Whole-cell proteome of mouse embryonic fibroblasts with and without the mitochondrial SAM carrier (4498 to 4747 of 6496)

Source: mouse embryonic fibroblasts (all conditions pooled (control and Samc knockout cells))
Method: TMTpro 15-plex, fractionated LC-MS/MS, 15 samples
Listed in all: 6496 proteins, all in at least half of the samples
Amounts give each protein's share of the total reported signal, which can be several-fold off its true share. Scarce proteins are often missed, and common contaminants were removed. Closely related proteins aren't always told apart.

Rptor (Regulatory-associated protein of mTOR) [Q8K4Q0]: 35 ppm; Ift74 (Intraflagellar transport protein 74 homolog) [Q8BKE9]: 35 ppm; Hax1 (HCLS1-associated protein X-1) [O35387]: 35 ppm; Lman2l (VIP36-like protein) [P59481]: 35 ppm; Clstn1 (Calsyntenin-1) [Q9EPL2]: 35 ppm; Gstt1 (Glutathione S-transferase theta-1) [Q64471]: 35 ppm; Stambp (STAM-binding protein) [Q9CQ26]: 35 ppm; Pusl1 (tRNA pseudouridine synthase-like 1) [A2ADA5]: 35 ppm; Tor2a (Torsin-2A) [Q8R1J9]: 35 ppm; Eif1a (Eukaryotic translation initiation factor 1A) [Q60872]: 35 ppm; Dus2 (tRNA-dihydrouridine(20) synthase [NAD(P)+]-like) [Q9D7B1]: 35 ppm; Gpr107 (Protein GPR107) [Q8BUV8]: 35 ppm; Dusp14 (Dual specificity protein phosphatase 14) [Q9JLY7]: 35 ppm; Usp38 (Ubiquitin carboxyl-terminal hydrolase 38) [Q8BW70]: 35 ppm; Pclaf (PCNA-associated factor) [Q9CQX4]: 35 ppm; Arih2 (E3 ubiquitin-protein ligase ARIH2) [Q9Z1K6]: 35 ppm; Ciao3 (Cytosolic iron-sulfur assembly component 3) [Q7TMW6]: 35 ppm; Rbm33 (RNA-binding protein 33) [Q9CXK9]: 35 ppm; Spc25 (Kinetochore protein Spc25) [Q3UA16]: 35 ppm; Cdc37l1 (Hsp90 co-chaperone Cdc37-like 1) [Q9CZP7]: 35 ppm; Cby1 (Protein chibby homolog 1) [Q9D1C2]: 35 ppm; Mcub (Calcium uniporter regulatory subunit MCUb, mitochondrial) [Q810S1]: 35 ppm; Ramac (RNA guanine-N7 methyltransferase activating subunit) [Q9CQY2]: 35 ppm; Stn1 (CST complex subunit STN1) [Q8K2X3]: 35 ppm; Elf2 (ETS-related transcription factor Elf-2) [Q9JHC9]: 35 ppm; Commd7 (COMM domain-containing protein 7) [Q8BG94]: 35 ppm.
Bacc1 (BPTF-associated chromatin complex component 1) [Q9DCT6]: 35 ppm; Fdx1 (Adrenodoxin, mitochondrial) [P46656]: 35 ppm; Plcd3 (1-phosphatidylinositol 4,5-bisphosphate phosphodiesterase delta-3) [Q8K2J0]: 35 ppm; Pmf1 (Polyamine-modulated factor 1) [Q9CPV5]: 35 ppm; Ift27 (Intraflagellar transport protein 27 homolog) [Q9D0P8]: 35 ppm; Gsk3a (Glycogen synthase kinase-3 alpha) [Q2NL51]: 35 ppm; Pbx1 (Pre-B-cell leukemia transcription factor 1) [P41778]: 35 ppm; Clcn5 (H(+)/Cl(-) exchange transporter 5) [Q9WVD4]: 35 ppm; Rufy2 (RUN and FYVE domain-containing protein 2) [Q8R4C2]: 35 ppm; Cdkn2c (Cyclin-dependent kinase 4 inhibitor C) [Q60772]: 35 ppm; Obi1 (ORC ubiquitin ligase 1) [Q8K2Y0]: 35 ppm; Hmg20a (High mobility group protein 20A) [Q9DC33]: 35 ppm; Map4k3 (Mitogen-activated protein kinase kinase kinase kinase 3) [Q99JP0]: 35 ppm; Timmdc1 (Complex I assembly factor TIMMDC1, mitochondrial) [Q8BUY5]: 35 ppm; Fam83h (Protein FAM83H) [Q148V8]: 35 ppm; Reep3 (Receptor expression-enhancing protein 3) [Q99KK1]: 35 ppm; Suds3 (Sin3 histone deacetylase corepressor complex component SDS3) [Q8BR65]: 35 ppm; Loxl1 (Lysyl oxidase homolog 1) [P97873]: 35 ppm; Isg15 (Ubiquitin-like protein ISG15) [Q64339]: 35 ppm; Gcfc2 (Intron Large complex component GCFC2) [Q8BKT3]: 34 ppm; Aamdc (Mth938 domain-containing protein) [Q8R0P4]: 34 ppm; Asb6 (Ankyrin repeat and SOCS box protein 6) [Q91ZU1]: 34 ppm; Osbpl6 (Oxysterol-binding protein-related protein 6) [Q8BXR9]: 34 ppm; Emb (Embigin) [P21995]: 34 ppm; Rftn1 (Raftlin) [Q6A0D4]: 34 ppm; Ddrgk1 (DDRGK domain-containing protein 1) [Q80WW9]: 34 ppm.
Samd1 (Sterile alpha motif domain-containing protein 1) [D3YXK1]: 34 ppm; Tbc1d23 (TBC1 domain family member 23) [Q8K0F1]: 34 ppm; Pard6b (Partitioning defective 6 homolog beta) [Q9JK83]: 34 ppm; Timp2 (Metalloproteinase inhibitor 2) [P25785]: 34 ppm; Tvp23b (Golgi apparatus membrane protein TVP23 homolog B) [Q9D8T4]: 34 ppm; Pan2 (PAN2-PAN3 deadenylation complex catalytic subunit Pan2) [Q8BGF7]: 34 ppm; Znf143/Znf76 (Zinc finger protein 143) [O70230]: 34 ppm; Parl (Presenilin-associated rhomboid-like protein, mitochondrial) [Q5XJY4]: 34 ppm; Mcm3ap (Germinal-center associated nuclear protein) [Q9WUU9]: 34 ppm; Kif16b (Kinesin-like protein KIF16B) [B1AVY7]: 34 ppm; Micu2 (Calcium uptake protein 2, mitochondrial) [Q8CD10]: 34 ppm; Rab13 (Ras-related protein Rab-13) [Q9DD03]: 34 ppm; Polr1f (DNA-directed RNA polymerase I subunit RPA43) [Q78WZ7]: 34 ppm; Dph6 (Diphthine--ammonia ligase) [Q9CQ28]: 34 ppm; Dars2 (Aspartate--tRNA ligase, mitochondrial) [Q8BIP0]: 34 ppm; Cdc42ep3 (Cdc42 effector protein 3) [Q9CQC5]: 34 ppm; Gopc (Golgi-associated PDZ and coiled-coil motif-containing protein) [Q8BH60]: 34 ppm; Fntb (Protein farnesyltransferase subunit beta) [Q8K2I1]: 34 ppm; Ndufs6 (NADH dehydrogenase [ubiquinone] iron-sulfur protein 6, mitochondrial) [P52503]: 34 ppm; Kmt2a (Histone-lysine N-methyltransferase 2A) [P55200]: 34 ppm; Keap1 (Kelch-like ECH-associated protein 1) [Q9Z2X8]: 34 ppm; Tram2 (Translocating chain-associated membrane protein 2) [Q924Z5]: 34 ppm; Snapin (SNARE-associated protein Snapin) [Q9Z266]: 34 ppm; Rbm12b2/Rbm12b1 (RNA-binding protein 12B-B) [Q66JV4]: 34 ppm; Nr2f2/Nr2f1 (COUP transcription factor 2) [P43135]: 34 ppm; Tbc1d2b (TBC1 domain family member 2B) [Q3U0J8]: 34 ppm.
Cd99l2 (CD99 antigen-like protein 2) [Q8BIF0]: 34 ppm; Trim59 (Tripartite motif-containing protein 59) [Q922Y2]: 34 ppm; Spryd4 (SPRY domain-containing protein 4) [Q91WK1]: 34 ppm; Mapk13 (Mitogen-activated protein kinase 13) [Q9Z1B7]: 34 ppm; Mthfsd (Methenyltetrahydrofolate synthase domain-containing protein) [Q3URQ7]: 34 ppm; Tfdp1 (Transcription factor Dp-1) [Q08639]: 34 ppm; Snx33 (Sorting nexin-33) [Q4VAA7]: 34 ppm; D8Ertd738e (Leydig cell tumor 10 kDa protein homolog) [Q8R1F0]: 34 ppm; Q3U6N9 (UPF0488 protein C8orf33 homolog): 34 ppm; Naa11 (N-alpha-acetyltransferase 11) [Q3UX61]: 33 ppm; E2f4 (Transcription factor E2F4) [Q8R0K9]: 33 ppm; Atf2 (Cyclic AMP-dependent transcription factor ATF-2) [P16951]: 33 ppm; Recql5 (ATP-dependent DNA helicase Q5) [Q8VID5]: 33 ppm; Phlda3 (Pleckstrin homology-like domain family A member 3) [Q9WV95]: 33 ppm; Taf1 (Transcription initiation factor TFIID subunit 1) [Q80UV9]: 33 ppm; Wdr19 (WD repeat-containing protein 19) [Q3UGF1]: 33 ppm; Pip4p1 (Type 1 phosphatidylinositol 4,5-bisphosphate 4-phosphatase) [Q3TWL2]: 33 ppm; Mis12 (Protein MIS12 homolog) [Q9CY25]: 33 ppm; Ube2s (Ubiquitin-conjugating enzyme E2 S) [Q921J4]: 33 ppm; Cdk2ap1/Cdk2ap2 (Cyclin-dependent kinase 2-associated protein 1) [O35207]: 33 ppm; Glrx (Glutaredoxin-1) [Q9QUH0]: 33 ppm; Nit1 (Deaminated glutathione amidase) [Q8VDK1]: 33 ppm; Tent4b (Terminal nucleotidyltransferase 4B) [Q68ED3]: 33 ppm; Suox (Sulfite oxidase, mitochondrial) [Q8R086]: 33 ppm; Steap3 (Metalloreductase STEAP3) [Q8CI59]: 33 ppm; Trir (Telomerase RNA component interacting RNase) [Q9D735]: 33 ppm.
Kdm1b (Lysine-specific histone demethylase 1B) [Q8CIG3]: 33 ppm; Manba (Beta-mannosidase) [Q8K2I4]: 33 ppm; Surf2 (Surfeit locus protein 2) [P09926]: 33 ppm; Bnip1 (Vesicle transport protein SEC20) [Q6QD59]: 33 ppm; Crtc1 (CREB-regulated transcription coactivator 1) [Q68ED7]: 33 ppm; Kdsr (3-ketodihydrosphingosine reductase) [Q6GV12]: 33 ppm; Mrps6 (Small ribosomal subunit protein bS6m) [P58064]: 33 ppm; Hdac8 (Histone deacetylase 8) [Q8VH37]: 33 ppm; Iqsec1 (IQ motif and SEC7 domain-containing protein 1) [Q8R0S2]: 33 ppm; Polr2i (DNA-directed RNA polymerase II subunit RPB9) [P60898]: 33 ppm; Klhl22 (Kelch-like protein 22) [Q99JN2]: 33 ppm; Aar2 (Protein AAR2 homolog) [Q9D2V5]: 33 ppm; Tarbp2 (RISC-loading complex subunit TARBP2) [P97473]: 33 ppm; Hdhd2 (Haloacid dehalogenase-like hydrolase domain-containing protein 2) [Q3UGR5]: 33 ppm; Fbxo28 (F-box only protein 28) [Q8BIG4]: 33 ppm; Tmem11 (Transmembrane protein 11, mitochondrial) [Q8BK08]: 33 ppm; Sephs2 (Selenide, water dikinase 2) [P97364]: 32 ppm; Pygo2 (Pygopus 2) [Q80V76]: 32 ppm; Arhgef12 (Rho guanine nucleotide exchange factor 12) [Q8R4H2]: 32 ppm; Gga3 (ADP-ribosylation factor-binding protein GGA3) [Q8BMI3]: 32 ppm; Tp53rkb (EKC/KEOPS complex subunit Tp53rkb) [Q99PW4]: 32 ppm; Trappc9 (Trafficking protein particle complex subunit 9) [Q3U0M1]: 32 ppm; Rest (RE1-silencing transcription factor) [Q8VIG1]: 32 ppm; Adat2 (tRNA-specific adenosine deaminase 2) [Q6P6J0]: 32 ppm; Shq1 (Protein SHQ1 homolog) [Q7TMX5]: 32 ppm; Rcbtb2 (RCC1 and BTB domain-containing protein 2) [Q99LJ7]: 32 ppm.
Minpp1 (Multiple inositol polyphosphate phosphatase 1) [Q9Z2L6]: 32 ppm; Mrpl43 (Large ribosomal subunit protein mL43) [Q99N89]: 32 ppm; Bcl10 (B-cell lymphoma/leukemia 10) [Q9Z0H7]: 32 ppm; Ndufc2 (NADH dehydrogenase [ubiquinone] 1 subunit C2) [Q9CQ54]: 32 ppm; Tcf12 (Transcription factor 12) [Q61286]: 32 ppm; Actr6 (Actin-related protein 6) [Q9D864]: 32 ppm; Mtrr (Methionine synthase reductase) [Q8C1A3]: 32 ppm; Slc25a22/Slc25a18 (Mitochondrial glutamate carrier 1) [Q9D6M3]: 32 ppm; Tmem97 (Sigma intracellular receptor 2) [Q8VD00]: 32 ppm; Pde6d (Retinal rod rhodopsin-sensitive cGMP 3',5'-cyclic phosphodiesterase subunit delta) [O55057]: 32 ppm; Upf3a (MCG3697, isoform CRA_c) [Q3ULJ3]: 32 ppm; Tmem167b (Protein kish-B) [Q80X45]: 32 ppm; Daxx (Death domain-associated protein 6) [O35613]: 32 ppm; Zfyve9 (Zinc finger FYVE domain-containing protein) [A2A8R0]: 32 ppm; Atp9b (Probable phospholipid-transporting ATPase IIB) [P98195]: 32 ppm; Hydin (Hydrocephalus-inducing protein) [Q80W93]: 32 ppm; Atf7 (Cyclic AMP-dependent transcription factor ATF-7) [Q8R0S1]: 32 ppm; Bcs1l (Mitochondrial chaperone BCS1) [Q9CZP5]: 32 ppm; Tsc22d4 (TSC22 domain family protein 4) [Q9EQN3]: 32 ppm; Bloc1s5 (Biogenesis of lysosome-related organelles complex 1 subunit 5) [Q8R015]: 32 ppm; Dnmt3a (DNA (cytosine-5)-methyltransferase 3A) [O88508]: 32 ppm; Nt5dc3 (5'-nucleotidase domain-containing protein 3) [Q3UHB1]: 32 ppm; Pde4d (3',5'-cyclic-AMP phosphodiesterase 4D) [Q01063]: 32 ppm; Slc1a4 (Neutral amino acid transporter A) [O35874]: 32 ppm; Chka (Choline kinase alpha) [O54804]: 32 ppm; Tnrc18 (Trinucleotide repeat-containing gene 18 protein) [Q80WC3]: 32 ppm.
Lrriq1 (Leucine-rich repeat- and IQ domain-containing protein 1) [Q0P5X1]: 32 ppm; Casp12 (Caspase-12) [O08736]: 32 ppm; Plekhg5 (Pleckstrin homology domain-containing family G member 5) [Q66T02]: 32 ppm; Slc7a6os (Probable RNA polymerase II nuclear localization protein SLC7A6OS) [Q7TPE5]: 32 ppm; Cuedc2 (CUE domain-containing protein 2) [Q9CXX9]: 32 ppm; Qtrt2 (Queuine tRNA-ribosyltransferase accessory subunit 2) [B8ZXI1]: 32 ppm; Cdca7l (Cell division cycle-associated 7-like protein) [Q922M5]: 32 ppm; Gorab (RAB6-interacting golgin) [Q8BRM2]: 32 ppm; Ndufaf4 (NADH dehydrogenase [ubiquinone] 1 alpha subcomplex assembly factor 4) [Q9D1H6]: 31 ppm; Mrm3 (rRNA methyltransferase 3, mitochondrial) [Q5ND52]: 31 ppm; Trim24 (Transcription intermediary factor 1-alpha) [Q64127]: 31 ppm; Szrd1 (SUZ RNA-binding domain-containing) [Q6NXN1]: 31 ppm; Mlst8 (Target of rapamycin complex subunit LST8) [Q9DCJ1]: 31 ppm; Lrba (Lipopolysaccharide-responsive and beige-like anchor protein) [Q9ESE1]: 31 ppm; Fbxo7 (F-box only protein 7) [Q3U7U3]: 31 ppm; Elp6 (Elongator complex protein 6) [Q8BK75]: 31 ppm; Mrpl27 (Large ribosomal subunit protein bL27m) [Q99N92]: 31 ppm; Wdr89 (WD repeat-containing protein 89) [Q9D0R9]: 31 ppm; Tor3a (Torsin-3A) [Q9ER38]: 31 ppm; Ralbp1 (RalA-binding protein 1) [Q62172]: 31 ppm; Hmgn1 (Non-histone chromosomal protein HMG-14) [P18608]: 31 ppm; Pak4 (Serine/threonine-protein kinase PAK 4) [Q8BTW9]: 31 ppm; Usp1 (Ubiquitin carboxyl-terminal hydrolase 1) [Q8BJQ2]: 31 ppm; Thy1 (Thy-1 membrane glycoprotein) [P01831]: 31 ppm; Ptpra (Receptor-type tyrosine-protein phosphatase alpha) [P18052]: 31 ppm; Pttg1ip (Pituitary tumor-transforming gene 1 protein-interacting protein) [Q8R143]: 31 ppm.
Tubb3 (Tubulin beta-3 chain) [Q9ERD7]: 31 ppm; Washc3 (WASH complex subunit 3) [Q9CR27]: 31 ppm; Plch1 (1-phosphatidylinositol 4,5-bisphosphate phosphodiesterase eta-1) [Q4KWH5]: 31 ppm; Enpp4 (Bis(5'-adenosyl)-triphosphatase enpp4) [Q8BTJ4]: 31 ppm; Scamp2 (Secretory carrier-associated membrane protein 2) [Q9ERN0]: 31 ppm; Serpinb1a (Leukocyte elastase inhibitor A) [Q9D154]: 31 ppm; Gtf3c2 (General transcription factor 3C polypeptide 2) [Q8BL74]: 31 ppm; Scd2 (Stearoyl-CoA desaturase 2) [P13011]: 31 ppm; Rassf1 (Ras association domain-containing protein 1) [Q99MK9]: 31 ppm; Pus7l (Pseudouridylate synthase PUS7L) [Q8CE46]: 31 ppm; Smg9 (Nonsense-mediated mRNA decay factor SMG9) [Q9DB90]: 31 ppm; Bcor (BCL-6 corepressor) [Q8CGN4]: 31 ppm; Cpne8/Cpne9/Cpne5 (Copine-8) [Q9DC53]: 31 ppm; Pan3 (PAN2-PAN3 deadenylation complex subunit Pan3) [Q640Q5]: 31 ppm; Pigu (GPI-anchor transamidase component PIGU) [Q8K358]: 31 ppm; Oscp1 (Protein OSCP1) [Q8BHW2]: 31 ppm; Naaa (N-acylethanolamine-hydrolyzing acid amidase) [Q9D7V9]: 31 ppm; Atp5me (ATP synthase F(0) complex subunit e, mitochondrial) [Q06185]: 31 ppm; Atp11a (Phospholipid-transporting ATPase IH) [P98197]: 31 ppm; Eml3 (Echinoderm microtubule-associated protein-like 3) [Q8VC03]: 31 ppm; Ccnl1 (Cyclin-L1) [Q52KE7]: 31 ppm; Sgf29 (SAGA-associated factor 29) [Q9DA08]: 31 ppm; Tmem63a (Mechanosensitive cation channel TMEM63A) [Q91YT8]: 31 ppm; Faim (Fas apoptotic inhibitory molecule 1) [Q9WUD8]: 31 ppm; Pdcd2l (Programmed cell death protein 2-like) [Q8C5N5]: 31 ppm; Kct2 (Keratinocyte-associated transmembrane protein 2) [Q8K201]: 31 ppm.
Chmp3 (Charged multivesicular body protein 3) [Q9CQ10]: 31 ppm; Bltp3b (Bridge-like lipid transfer protein family member 3B) [A2RSJ4]: 31 ppm; Cep152 (Centrosomal protein of 152 kDa) [A2AUM9]: 31 ppm; Malsu1 (Mitochondrial assembly of ribosomal large subunit protein 1) [Q9CWV0]: 31 ppm; Wdr81 (WD repeat-containing protein 81) [Q5ND34]: 31 ppm; Bcap29 (B-cell receptor-associated protein 29) [Q61334]: 31 ppm; Pitpnm1 (Membrane-associated phosphatidylinositol transfer protein 1) [O35954]: 31 ppm; Atp6ap2 (Renin receptor) [Q9CYN9]: 31 ppm; Q91WE4 (UPF0729 protein C18orf32 homolog): 30 ppm; Selenok (Selenoprotein K) [Q9JLJ1]: 30 ppm; Bud13 (BUD13 homolog) [Q8R149]: 30 ppm; Cr1l (Complement component receptor 1-like protein) [Q64735]: 30 ppm; Polrmt (DNA-directed RNA polymerase, mitochondrial) [Q8BKF1]: 30 ppm; Nopchap1 (NOP protein chaperone 1) [Q9CX66]: 30 ppm; Bag4 (BAG family molecular chaperone regulator 4) [Q8CI61]: 30 ppm; Echdc2 (Enoyl-CoA hydratase domain-containing protein 2, mitochondrial) [Q3TLP5]: 30 ppm; Sap130 (Histone deacetylase complex subunit SAP130) [Q8BIH0]: 30 ppm; Nr2c2ap (Nuclear receptor 2C2-associated protein) [Q3TV70]: 30 ppm; Dis3l (DIS3-like exonuclease 1) [Q8C0S1]: 30 ppm; Commd6 (COMM domain-containing protein 6) [Q3V4B5]: 30 ppm; Akap10 (A-kinase anchor protein 10, mitochondrial) [O88845]: 30 ppm; B3galt6 (Beta-1,3-galactosyltransferase 6) [Q91Z92]: 30 ppm; Dennd1a (DENN domain-containing protein 1A) [Q8K382]: 30 ppm; Mrpl2 (Large ribosomal subunit protein uL2m) [Q9D773]: 30 ppm; Tyw5 (tRNA wybutosine-synthesizing protein 5) [A2RSX7]: 30 ppm; Pank3 (Pantothenate kinase 3) [Q8R2W9]: 30 ppm.
Mid1ip1 (Mid1-interacting protein 1) [Q9CQ20]: 30 ppm; Bckdha (2-oxoisovalerate dehydrogenase subunit alpha, mitochondrial) [P50136]: 30 ppm; Tmem115 (Transmembrane protein 115) [Q9WUH1]: 30 ppm; Dctn5 (Dynactin subunit 5) [Q9QZB9]: 30 ppm; Leng8 (Leukocyte receptor cluster member 8 homolog) [Q8CBY3]: 30 ppm; Tnk2 (Activated CDC42 kinase 1) [O54967]: 30 ppm; Tnrc6a (Trinucleotide repeat-containing gene 6A protein) [Q3UHK8]: 30 ppm; Myd88 (Myeloid differentiation primary response protein MyD88) [P22366]: 30 ppm; Dnah14 (Dynein, axonemal, heavy chain 14) [A0A140LIJ4]: 30 ppm; Amfr (E3 ubiquitin-protein ligase AMFR) [Q9R049]: 30 ppm; Mboat7 (Membrane-bound acylglycerophosphatidylinositol O-acyltransferase MBOAT7) [Q8CHK3]: 30 ppm; Epg5 (Ectopic P granules protein 5 homolog) [Q80TA9]: 30 ppm; Rbm15b (Putative RNA-binding protein 15B) [Q6PHZ5]: 30 ppm; Tfb1m (Dimethyladenosine transferase 1, mitochondrial) [Q8JZM0]: 30 ppm; Q8BGC1 (UPF0489 protein C5orf22 homolog): 30 ppm; Nfyb (Nuclear transcription factor Y subunit beta) [P63139]: 30 ppm.